**Escherichia coli Glycogen phosphorylase (glgP) [P0AC86]**

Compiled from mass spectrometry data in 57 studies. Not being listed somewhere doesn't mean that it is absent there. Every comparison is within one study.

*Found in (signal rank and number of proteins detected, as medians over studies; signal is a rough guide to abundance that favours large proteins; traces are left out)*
• biofilm; no. 590 of 2100 (2 studies, 530 to 660)
• cultured cells (Escherichia coli with Piromyces finnis); no. 520 of 1600 (1 study)
• cultured cells; no. 710 of 1800 (49 studies, middle half 490 to 940)
• cultured cells (Escherichia coli with Escherichia virus T7); no. 1100 of 2700 (1 study)
• cultured cells (Escherichia coli with Escherichia phage hildybeyeler); no. 1100 of 2400 (1 study)

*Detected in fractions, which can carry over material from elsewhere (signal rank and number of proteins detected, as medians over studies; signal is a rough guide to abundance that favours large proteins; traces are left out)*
• cultured cells, protein aggregates; no. 260 of 2400 (1 study)
• cultured cells, soluble fraction; no. 330 of 2100 (1 study)
• cultured cells, soluble high molecular weight fraction; no. 380 of 1800 (1 study)

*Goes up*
• fur deletion vs wild type, anaerobic growth — uropathogenic Escherichia coli CFT073 cells grown in MOPS glucose minimal medium — 1.7x (n=3)
• early stationary phase vs exponential phase — OOPS interphase (protein-RNA adducts) from UV-cross-linked Escherichia coli K-12 DH5α cells grown in M9LB medium — 1.5x (n=3)
• EPEC-1 infection (2 h) vs uninfected — human SNU-C5 colorectal cancer cells — 37x (n=2)
• EPEC-2 infection (2 h) vs uninfected — human SNU-C5 colorectal cancer cells — 22x (n=2)
• EPEC-1 TirAA infection (2 h) vs uninfected — human SNU-C5 colorectal cancer cells — 41x (n=2)

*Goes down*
• editing-deficient IleRS vs wild-type IleRS, both with clpB deletion and valine added — Escherichia coli K-12 cells — 3.3x (n=4)
• editing-deficient IleRS vs wild-type IleRS, both with clpB deletion and norvaline added — Escherichia coli K-12 cells — 2.7x (n=4)
• valine added vs no addition, editing-deficient IleRS with clpB deletion — Escherichia coli K-12 cells — 3.1x (n=4)
• norvaline added vs no addition, editing-deficient IleRS with clpB deletion — Escherichia coli K-12 cells — 2.6x (n=4); this study has 2 more such comparisons
• periplasmic hGH production (DsbA signal peptide) vs empty vector — Escherichia coli W3110 Δrha cells carrying a rhamnose-inducible expression vector, grown in LB — 2.1x (n=3)
• periplasmic hGH production (Hbp signal peptide) vs empty vector — Escherichia coli W3110 Δrha cells carrying a rhamnose-inducible expression vector, grown in LB — 2.6x (n=3)
• periplasmic hGH production (OmpA signal peptide) vs empty vector — Escherichia coli W3110 Δrha cells carrying a rhamnose-inducible expression vector, grown in LB — 1.8x (n=3)
• aerobic vs anaerobic growth, wild type — uropathogenic Escherichia coli CFT073 cells grown in MOPS glucose minimal medium — 1.6x (n=3)
• hfq deletion vs wild type — Escherichia coli K-12 MG1655 cells grown in Gutnick minimal medium and nitrogen-starved for 24 h — 1.6x (n=3)
• reduced CM-AMP1 (sub-lethal) vs untreated — Escherichia coli K-12 cultures — 2.2x (n=5)
• nitroxoline-resistant mutant M7 vs wild type — Escherichia coli ATCC 25922 grown to early stationary phase in Mueller-Hinton broth — 1.7x (n=4)
• nitroxoline-resistant mutant M10 vs wild type — Escherichia coli ATCC 25922 grown to early stationary phase in Mueller-Hinton broth — 1.6x (n=4)
• 5x rnpA49 amplification vs rnpA49 parent, both at 30 C — Escherichia coli K-12 MG1655 cultures — 1.5x (n=2)
• 5x rnpA49 amplification vs rnpA49 parent, both at 40 C — Escherichia coli K-12 MG1655 cultures — 1.8x (n=2)
• 0.95 mM glyphosate from start (chronic) vs vehicle control — Escherichia coli K-12 MG1655 cultures in minimal medium — 1.6x (n=3)
• corramycin (0.125x MIC) vs DMSO — Escherichia coli ATCC 25922 cells grown in LB to early stationary phase — 2.3x (n=4)
• glucose plus casamino acids vs glucose only, wild type — Escherichia coli BW25113 cells grown in M9 minimal medium — 1.9x (n=3)